DPE1, 4-alpha-glucanotransferase DPE1, chloroplastic/amyloplastic, Arabidopsis thaliana

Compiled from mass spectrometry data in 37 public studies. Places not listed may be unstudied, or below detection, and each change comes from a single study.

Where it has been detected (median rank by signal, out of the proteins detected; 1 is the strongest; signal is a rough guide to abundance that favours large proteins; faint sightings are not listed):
  shoot: rank 1300 of 5200 (4 studies, 660 to 2000)
  rosette: rank 1400 of 4600 (2 studies, 1200 to 1600)
  seedling: rank 1600 of 4900 (11 studies, middle half 1500 to 1900)
  leaf: rank 1300 of 3000 (9 studies, middle half 1100 to 1700)
  leaf epidermis: rank 1400 of 3700 (1 study)
  whole plant: rank 1700 of 4600 (5 studies, 1500 to 2400)
  cell suspension culture: rank 1800 of 4800 (1 study)
  leaf epidermis (Arabidopsis thaliana with Fusarium graminearum): rank 1600 of 3600 (1 study)
  mature pollen: rank 1600 of 3700 (1 study)
  seed: rank 2800 of 7800 (1 study)
  root: rank 2900 of 7300 (2 studies, 2200 to 3600)

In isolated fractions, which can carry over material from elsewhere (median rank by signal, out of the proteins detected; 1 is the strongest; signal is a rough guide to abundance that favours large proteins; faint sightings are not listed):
  leaf, ammonium sulfate fraction: rank 340 of 1300 (1 study)

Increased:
  24 h white light vs 0 h (etiolated), in whole seedlings of Arabidopsis thaliana Col-0 grown 3 days in the dark: 2.2x (n=3)
  48 h white light vs 0 h (etiolated), in whole seedlings of Arabidopsis thaliana Col-0 grown 3 days in the dark: 5.6x (n=3)
  72 h white light vs 0 h (etiolated), in whole seedlings of Arabidopsis thaliana Col-0 grown 3 days in the dark: 6.3x (n=3)
  96 h white light vs 0 h (etiolated), in whole seedlings of Arabidopsis thaliana Col-0 grown 3 days in the dark: 7.7x (n=3)

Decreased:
  lincomycin vs untreated, in Col-0, in 6-day-old Arabidopsis thaliana Col-0 seedlings: 2.5x (n=3)
  lincomycin vs untreated, in gun1-102 mutant, in 6-day-old Arabidopsis thaliana gun1-102 mutant seedlings: quantified only in gun1 control (n=3)
  var1-1 mutant vs wild type, under cold stress at 12 °C, in whole Arabidopsis thaliana plants: 4x (n=3)

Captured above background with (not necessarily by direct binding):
  YFP-PAD4 pull-down vs YFP alone, in GFP-trap pull-downs from rosette leaves of Arabidopsis thaliana 6 h after Pf0-1 avrRps4 infiltration: 2.1x (n=4)